# EDC3 Enhancer of mRNA-decapping protein 3, Gallus gallus

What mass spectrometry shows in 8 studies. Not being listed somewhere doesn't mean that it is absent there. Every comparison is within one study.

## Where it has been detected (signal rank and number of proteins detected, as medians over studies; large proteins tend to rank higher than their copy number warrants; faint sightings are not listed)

- midbrain — rank 1100 of 5800 (1 study)
- chondrogenic micromass culture — rank 2300 of 5900 (1 study)
- liver — rank 2200 of 5300 (1 study)
- DT40 cells — rank 2200 of 5100 (2 studies, 2100 to 2300)
- brain — rank 2500 of 6300 (1 study)
- bursa of Fabricius (Gallus gallus with Reticuloendotheliosis virus) — rank 2900 of 5600 (1 study)

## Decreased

- day 15 vs day 1 of chondrogenic culture — chondrogenic micromass cultures from chicken embryonic limb bud chondroprogenitor cells — 2.6x (n=3)
- day 6 vs day 1 of chondrogenic culture — chondrogenic micromass cultures from chicken embryonic limb bud chondroprogenitor cells — 2.4x (n=3)

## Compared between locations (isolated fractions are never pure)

- migrasomes (trypsin) vs cell body — Gallus gallus embryo cells — 1.3x lower (n=2)